## Protein content of human Daoy medulloblastoma cells treated with a non-targeting control siRNA (1 to 220 of 4851)

Daoy is a human medulloblastoma cell line derived from a childhood cerebellar tumour and classed with the sonic hedgehog (SHH) molecular subgroup. These cells were transfected with a pool of non-targeting control siRNAs and lysed 96 hours later, and their proteins were measured by label-free data-independent acquisition mass spectrometry. They serve as the reference for a LIN28B knockdown experiment.

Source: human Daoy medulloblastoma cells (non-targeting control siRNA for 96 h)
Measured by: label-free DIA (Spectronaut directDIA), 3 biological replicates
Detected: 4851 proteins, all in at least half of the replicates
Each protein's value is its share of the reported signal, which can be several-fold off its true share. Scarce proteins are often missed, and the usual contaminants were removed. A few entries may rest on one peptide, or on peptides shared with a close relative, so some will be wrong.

1. ACTB – Actin, cytoplasmic 1 [P60709] [3.1%]
2. EEF1A1 – Elongation factor 1-alpha 1 [P68104] [2.9%]
3. TUBA1B – Tubulin alpha-1B chain [P68363] [2.3%]
4. VIM – Vimentin [P08670] [2.1%]
5. GAPDH – Glyceraldehyde-3-phosphate dehydrogenase [P04406] [1.8%]
6. HSP90AB1 – Heat shock protein HSP 90-beta [P08238] [1.5%]
7. TUBB4B – Tubulin beta-4B chain [P68371] [1.3%]
8. HSPA8 – Heat shock cognate 71 kDa protein [P11142] [1.2%]
9. ENO1 – Alpha-enolase [P06733] [1.1%]
10. PKM – Pyruvate kinase PKM [P14618] [1%]
11. TUBB – Tubulin beta chain [P07437] [0.97%]
12. PPIA – Peptidyl-prolyl cis-trans isomerase A [P62937] [0.72%]
13. PFN1 – Profilin-1 [P07737] [0.63%]
14. ANXA2 – Annexin A2 [P07355] [0.53%]
15. YWHAB – 14-3-3 protein beta/alpha [P31946] [0.48%]
16. EIF4A1 – Eukaryotic initiation factor 4A-I [P60842] [0.46%]
17. RDX – Radixin [P35241] [0.43%]
18. LGALS1 – Galectin-1 [P09382] [0.41%]
19. PRDX1 – Peroxiredoxin-1 [Q06830] [0.4%]
20. HSPA2 – Heat shock-related 70 kDa protein 2 [P54652] [0.39%]
21. EEF2 – Elongation factor 2 [P13639] [0.38%]
22. TUBB2B – Tubulin beta-2B chain [Q9BVA1] [0.38%]
23. CFL1 – Cofilin-1 [P23528] [0.37%]
24. HNRNPK – Heterogeneous nuclear ribonucleoprotein K [P61978] [0.36%]
25. H1-2 – Histone H1.2 [P16403] [0.33%]
26. CLIC1 – Chloride intracellular channel protein 1 [O00299] [0.32%]
27. HSPA1A/HSPA1B – Heat shock 70 kDa protein 1A [P0DMV8] [0.31%]
28. HSP90AA1 – Heat shock protein HSP 90-alpha [P07900] [0.3%]
29. PRDX6 – Peroxiredoxin-6 [P30041] [0.28%]
30. ANXA1 – Annexin A1 [P04083] [0.28%]
31. RPL6 – Large ribosomal subunit protein eL6 [Q02878] [0.28%]
32. HSPE1 – 10 kDa heat shock protein, mitochondrial [P61604] [0.27%]
33. VCP – Transitional endoplasmic reticulum ATPase [P55072] [0.26%]
34. HSPA5 – Endoplasmic reticulum chaperone BiP [P11021] [0.25%]
35. RACK1 – Small ribosomal subunit protein RACK1 [P63244] [0.25%]
36. HSP90B1 – Endoplasmin [P14625] [0.25%]
37. RPS18 – Small ribosomal subunit protein uS13 [P62269] [0.25%]
38. EEF1G – Elongation factor 1-gamma [P26641] [0.24%]
39. HNRNPA2B1 – Heterogeneous nuclear ribonucleoproteins A2/B1 [P22626] [0.23%]
40. ACTN1 – Alpha-actinin-1 [P12814] [0.23%]
41. RAN – GTP-binding nuclear protein Ran [P62826] [0.23%]
42. LDHB – L-lactate dehydrogenase B chain [P07195] [0.23%]
43. LDHA – L-lactate dehydrogenase A chain [P00338] [0.23%]
44. RPL18 – Large ribosomal subunit protein eL18 [Q07020] [0.22%]
45. YWHAZ – 14-3-3 protein zeta/delta [P63104] [0.22%]
46. EIF5A – Eukaryotic translation initiation factor 5A-1 [P63241] [0.22%]
47. RPS3 – Small ribosomal subunit protein uS3 [P23396] [0.21%]
48. RPL4 – Large ribosomal subunit protein uL4 [P36578] [0.21%]
49. CCT8 – T-complex protein 1 subunit theta [P50990] [0.21%]
50. RPL7 – Large ribosomal subunit protein uL30 [P18124] [0.21%]
51. CD44 – CD44 antigen [P16070] [0.21%]
52. RPL22 – Large ribosomal subunit protein eL22 [P35268] [0.2%]
53. PCBP2 – Poly(rC)-binding protein 2 [Q15366] [0.2%]
54. RPS10 – Small ribosomal subunit protein eS10 [P46783] [0.2%]
55. GSTP1 – Glutathione S-transferase P [P09211] [0.2%]
56. UCHL1 – Ubiquitin carboxyl-terminal hydrolase isozyme L1 [P09936] [0.2%]
57. HSPA9 – Stress-70 protein, mitochondrial [P38646] [0.2%]
58. CCT3 – T-complex protein 1 subunit gamma [P49368] [0.2%]
59. RPLP2 – Large ribosomal subunit protein P2 [P05387] [0.2%]
60. RPS8 – Small ribosomal subunit protein eS8 [P62241] [0.19%]
61. RPL27 – Large ribosomal subunit protein eL27 [P61353] [0.19%]
62. DDX17 – Probable ATP-dependent RNA helicase DDX17 [Q92841] [0.18%]
63. FLNA – Filamin-A [P21333] [0.18%]
64. TAGLN2 – Transgelin-2 [P37802] [0.18%]
65. RPLP0 – Large ribosomal subunit protein uL10 [P05388] [0.18%]
66. PTGES3 – Prostaglandin E synthase 3 [Q15185] [0.18%]
67. SLC25A24 – Mitochondrial adenyl nucleotide antiporter SLC25A24 [Q6NUK1] [0.17%]
68. SLC25A5 – ADP/ATP translocase 2 [P05141] [0.17%]
69. TCP1 – T-complex protein 1 subunit alpha [P17987] [0.17%]
70. RPSA – Small ribosomal subunit protein uS2 [P08865] [0.17%]
71. RPS25 – Small ribosomal subunit protein eS25 [P62851] [0.17%]
72. PCBP1 – Poly(rC)-binding protein 1 [Q15365] [0.17%]
73. TXN – Thioredoxin [P10599] [0.17%]
74. TUBA1A – Tubulin alpha-1A chain [Q71U36] [0.17%]
75. RPS27A – Ubiquitin-ribosomal protein eS31 fusion protein [P62979] [0.17%]
76. RPL13 – Large ribosomal subunit protein eL13 [P26373] [0.17%]
77. HNRNPA1 – Heterogeneous nuclear ribonucleoprotein A1 [P09651] [0.17%]
78. PABPC1 – Polyadenylate-binding protein 1 [P11940] [0.17%]
79. CCT2 – T-complex protein 1 subunit beta [P78371] [0.17%]
80. ATP5F1B – ATP synthase F(1) complex subunit beta, mitochondrial [P06576] [0.16%]
81. HSPD1 – 60 kDa heat shock protein, mitochondrial [P10809] [0.16%]
82. AHNAK – Neuroblast differentiation-associated protein AHNAK [Q09666] [0.16%]
83. CCT5 – T-complex protein 1 subunit epsilon [P48643] [0.16%]
84. SRSF3 – Serine/arginine-rich splicing factor 3 [P84103] [0.16%]
85. CALR – Calreticulin [P27797] [0.16%]
86. NPM1 – Nucleophosmin [P06748] [0.16%]
87. RPL14 – Large ribosomal subunit protein eL14 [P50914] [0.16%]
88. CANX – Calnexin [P27824] [0.16%]
89. RPS9 – Small ribosomal subunit protein uS4 [P46781] [0.16%]
90. EEF1B2 – Elongation factor 1-beta [P24534] [0.16%]
91. XRCC5 – X-ray repair cross-complementing protein 5 [P13010] [0.16%]
92. DDX39B – Spliceosome RNA helicase DDX39B [Q13838] [0.16%]
93. PGK1 – Phosphoglycerate kinase 1 [P00558] [0.16%]
94. RPL11 – Large ribosomal subunit protein uL5 [P62913] [0.15%]
95. ACTG1 – Actin, cytoplasmic 2 [P63261] [0.15%]
96. ANXA5 – Annexin A5 [P08758] [0.15%]
97. ATP5F1A – ATP synthase F(1) complex subunit alpha, mitochondrial [P25705] [0.15%]
98. RPL23A – Large ribosomal subunit protein uL23 [P62750] [0.15%]
99. TPI1 – Triosephosphate isomerase [P60174] [0.15%]
100. STMN1 – Stathmin [P16949] [0.15%]
101. HNRNPC – Heterogeneous nuclear ribonucleoproteins C1/C2 [P07910] [0.15%]
102. PDIA6 – Protein disulfide-isomerase A6 [Q15084] [0.15%]
103. NAP1L1 – Nucleosome assembly protein 1-like 1 [P55209] [0.15%]
104. PICK1 – PRKCA-binding protein [Q9NRD5] [0.15%]
105. HNRNPM – Heterogeneous nuclear ribonucleoprotein M [P52272] [0.15%]
106. NME2 – Nucleoside diphosphate kinase B [P22392] [0.14%]
107. CCT6A – T-complex protein 1 subunit zeta [P40227] [0.14%]
108. RPL26 – Large ribosomal subunit protein uL24 [P61254] [0.14%]
109. HNRNPH1 – Heterogeneous nuclear ribonucleoprotein H [P31943] [0.14%]
110. ALDOA – Fructose-bisphosphate aldolase A [P04075] [0.14%]
111. RPS6 – Small ribosomal subunit protein eS6 [P62753] [0.14%]
112. RPL12 – Large ribosomal subunit protein uL11 [P30050] [0.14%]
113. PDIA3 – Protein disulfide-isomerase A3 [P30101] [0.14%]
114. RPL27A – Large ribosomal subunit protein uL15 [P46776] [0.13%]
115. HNRNPU – Heterogeneous nuclear ribonucleoprotein U [Q00839] [0.13%]
116. RPLP1 – Large ribosomal subunit protein P1 [P05386] [0.13%]
117. WDR1 – WD repeat-containing protein 1 [O75083] [0.13%]
118. HSPB1 – Heat shock protein beta-1 [P04792] [0.13%]
119. RPL15 – Large ribosomal subunit protein eL15 [P61313] [0.13%]
120. KPNB1 – Importin subunit beta-1 [Q14974] [0.13%]
121. RPL13A – Large ribosomal subunit protein uL13 [P40429] [0.13%]
122. H1-5 – Histone H1.5 [P16401] [0.13%]
123. PSMA7 – Proteasome subunit alpha type-7 [O14818] [0.13%]
124. LMNA – Prelamin-A/C [P02545] [0.12%]
125. RPS12 – Small ribosomal subunit protein eS12 [P25398] [0.12%]
126. RPL7A – Large ribosomal subunit protein eL8 [P62424] [0.12%]
127. RPS16 – Small ribosomal subunit protein uS9 [P62249] [0.12%]
128. YWHAE – 14-3-3 protein epsilon [P62258] [0.12%]
129. RPS5 – Small ribosomal subunit protein uS7 [P46782] [0.12%]
130. VDAC1 – Non-selective voltage-gated ion channel VDAC1 [P21796] [0.12%]
131. ZYX – Zyxin [Q15942] [0.12%]
132. RPS2 – Small ribosomal subunit protein uS5 [P15880] [0.12%]
133. KPNA2 – Importin subunit alpha-1 [P52292] [0.12%]
134. CCT4 – T-complex protein 1 subunit delta [P50991] [0.12%]
135. RPL18A – Large ribosomal subunit protein eL20 [Q02543] [0.12%]
136. TKT – Transketolase [P29401] [0.12%]
137. SRSF1 – Serine/arginine-rich splicing factor 1 [Q07955] [0.12%]
138. PGD – 6-phosphogluconate dehydrogenase, decarboxylating [P52209] [0.12%]
139. PGAM1 – Phosphoglycerate mutase 1 [P18669] [0.12%]
140. RPS13 – Small ribosomal subunit protein uS15 [P62277] [0.12%]
141. ANXA6 – Annexin A6 [P08133] [0.12%]
142. TRIM28 – Transcription intermediary factor 1-beta [Q13263] [0.12%]
143. MDH2 – Malate dehydrogenase, mitochondrial [P40926] [0.12%]
144. NCL – Nucleolin [P19338] [0.12%]
145. RPL30 – Large ribosomal subunit protein eL30 [P62888] [0.11%]
146. UBE2N – Ubiquitin-conjugating enzyme E2 N [P61088] [0.11%]
147. XPO5 – Exportin-5 [Q9HAV4] [0.11%]
148. TXNDC5 – Thioredoxin domain-containing protein 5 [Q8NBS9] [0.11%]
149. PSMC1 – 26S proteasome regulatory subunit 4 [P62191] [0.11%]
150. MSH6 – DNA mismatch repair protein Msh6 [P52701] [0.11%]
151. SERPINH1 – Serpin H1 [P50454] [0.11%]
152. RPL23 – Large ribosomal subunit protein uL14 [P62829] [0.11%]
153. DDOST – Dolichyl-diphosphooligosaccharide--protein glycosyltransferase 48 kDa subunit [P39656] [0.11%]
154. PRKCSH – Glucosidase 2 subunit beta [P14314] [0.11%]
155. EEF1D – Elongation factor 1-delta [P29692] [0.11%]
156. YWHAQ – 14-3-3 protein theta [P27348] [0.11%]
157. CLTC – Clathrin heavy chain 1 [Q00610] [0.11%]
158. H2AX – Histone H2AX [P16104] [0.11%]
159. RPS15A – Small ribosomal subunit protein uS8 [P62244] [0.1%]
160. SND1 – Staphylococcal nuclease domain-containing protein 1 [Q7KZF4] [0.1%]
161. CAPZA1 – F-actin-capping protein subunit alpha-1 [P52907] [0.1%]
162. CCT6B – T-complex protein 1 subunit zeta-2 [Q92526] [0.1%]
163. FUBP1 – Far upstream element-binding protein 1 [Q96AE4] [0.1%]
164. RPL24 – Large ribosomal subunit protein eL24 [P83731] [0.1%]
165. RPS7 – Small ribosomal subunit protein eS7 [P62081] [0.1%]
166. SET – Protein SET [Q01105] [0.1%]
167. RPL36 – Large ribosomal subunit protein eL36 [Q9Y3U8] [0.1%]
168. TALDO1 – Transaldolase [P37837] [0.1%]
169. XRCC6 – X-ray repair cross-complementing protein 6 [P12956] [0.099%]
170. FSCN1 – Fascin [Q16658] [0.099%]
171. ARF1 – ADP-ribosylation factor 1 [P84077] [0.098%]
172. HSP90AA4P – Putative heat shock protein HSP 90-alpha A4 [Q58FG1] [0.098%]
173. PSMA6 – Proteasome subunit alpha type-6 [P60900] [0.098%]
174. PHGDH – D-3-phosphoglycerate dehydrogenase [O43175] [0.097%]
175. KHSRP – Far upstream element-binding protein 2 [Q92945] [0.097%]
176. RPS19 – Small ribosomal subunit protein eS19 [P39019] [0.096%]
177. FLNB – Filamin-B [O75369] [0.094%]
178. SYNCRIP – Heterogeneous nuclear ribonucleoprotein Q [O60506] [0.094%]
179. H2BC12/H2BC12L/H2BC5/… – Histone H2B type 1-K [O60814] [0.094%]
180. PPIB – Peptidyl-prolyl cis-trans isomerase B [P23284] [0.093%]
181. RPL21 – Large ribosomal subunit protein eL21 [P46778] [0.093%]
182. SLC25A3 – Solute carrier family 25 member 3 [Q00325] [0.093%]
183. RPL10A – Large ribosomal subunit protein uL1 [P62906] [0.093%]
184. MDH1 – Malate dehydrogenase, cytoplasmic [P40925] [0.093%]
185. FAU – Ubiquitin-like FUBI-ribosomal protein eS30 fusion protein [P62861] [0.092%]
186. G3BP1 – Ras GTPase-activating protein-binding protein 1 [Q13283] [0.091%]
187. SMARCB1 – SWI/SNF-related matrix-associated actin-dependent regulator of chromatin subfamily B member 1 [Q12824] [0.091%]
188. NACA – Nascent polypeptide-associated complex subunit alpha, muscle-specific form [E9PAV3] [0.09%]
189. CS – Citrate synthase, mitochondrial [O75390] [0.089%]
190. DPYSL3 – Dihydropyrimidinase-related protein 3 [Q14195] [0.089%]
191. PHB1 – Prohibitin 1 [P35232] [0.088%]
192. TPM1 – Tropomyosin alpha-1 chain [P09493] [0.088%]
193. RPL31 – Large ribosomal subunit protein eL31 [P62899] [0.088%]
194. HSPA4 – Heat shock 70 kDa protein 4 [P34932] [0.088%]
195. PSMB1 – Proteasome subunit beta type-1 [P20618] [0.088%]
196. STIP1 – Stress-induced-phosphoprotein 1 [P31948] [0.088%]
197. RPL3 – Large ribosomal subunit protein uL3 [P39023] [0.087%]
198. NAMPT – Nicotinamide phosphoribosyltransferase [P43490] [0.087%]
199. PSMA2 – Proteasome subunit alpha type-2 [P25787] [0.087%]
200. ATIC – Bifunctional purine biosynthesis protein ATIC [P31939] [0.086%]
201. GANAB – Neutral alpha-glucosidase AB [Q14697] [0.085%]
202. RPS24 – Small ribosomal subunit protein eS24 [P62847] [0.085%]
203. TPM3 – Tropomyosin alpha-3 chain [P06753] [0.084%]
204. TLN1 – Talin-1 [Q9Y490] [0.084%]
205. DDX3X – ATP-dependent RNA helicase DDX3X [O00571] [0.084%]
206. PSMC3 – 26S proteasome regulatory subunit 6A [P17980] [0.083%]
207. ARF4 – ADP-ribosylation factor 4 [P18085] [0.083%]
208. RPL5 – Large ribosomal subunit protein uL18 [P46777] [0.082%]
209. H4C1 – Histone H4 [P62805] [0.082%]
210. PSMD2 – 26S proteasome non-ATPase regulatory subunit 2 [Q13200] [0.082%]
211. HNRNPD – Heterogeneous nuclear ribonucleoprotein D0 [Q14103] [0.082%]
212. HMGB1 – High mobility group protein B1 [P09429] [0.082%]
213. PSMA4 – Proteasome subunit alpha type-4 [P25789] [0.082%]
214. EZR – Ezrin [P15311] [0.081%]
215. ACLY – ATP-citrate synthase [P53396] [0.081%]
216. MYH9 – Myosin-9 [P35579] [0.081%]
217. RPS3A – Small ribosomal subunit protein eS1 [P61247] [0.081%]
218. CCT7 – T-complex protein 1 subunit eta [Q99832] [0.081%]
219. CAP1 – Adenylyl cyclase-associated protein 1 [Q01518] [0.081%]
220. KIF23 – Kinesin-like protein KIF23 [Q02241] [0.081%]

The most abundant proteins are the usual core of a proliferating cultured cell: cytoskeletal actin, tubulins and vimentin, translation elongation factors, glycolytic enzymes such as GAPDH, enolase and pyruvate kinase, and cytosolic chaperones of the HSP90 and HSP70 families. Abundant vimentin fits the mesenchymal-like character often described for this line.